EIF3E, Eukaryotic translation initiation factor 3 subunit E, Macaca fascicularis

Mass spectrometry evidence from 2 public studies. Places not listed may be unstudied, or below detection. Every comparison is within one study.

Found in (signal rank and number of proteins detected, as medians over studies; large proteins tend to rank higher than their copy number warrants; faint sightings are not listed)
liver — #1100 of 4300 (1 study)
cerebral cortex — #2100 of 5300 (1 study)
spinal cord — #2400 of 5200 (1 study)